== Staphylococcus aureus Gluconate kinase (gntK) ==

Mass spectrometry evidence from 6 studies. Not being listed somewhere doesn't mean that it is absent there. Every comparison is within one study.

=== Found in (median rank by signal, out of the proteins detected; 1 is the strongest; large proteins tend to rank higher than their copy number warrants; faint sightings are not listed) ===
- cultured cells; no. 970 of 1500 (3 studies, 850 to 1100)

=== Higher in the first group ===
- 6 h vs 3 h of growth — cells of Staphylococcus aureus USA300 LAC grown in TSB — 4.7-fold (n=4)
- 16 h vs 3 h of growth — cells of Staphylococcus aureus USA300 LAC grown in TSB — 3.9-fold (n=4)

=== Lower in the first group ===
- pooled human serum (2 h) vs RPMI 1640 medium (2 h) — Staphylococcus aureus strain BPH2819 cultured cells — 2.6-fold (n=6)
- growth on bovine serum vs growth on BHI — Staphylococcus aureus JE2 (MRSA) cultures grown on agar — quantified only in BHI (n=5)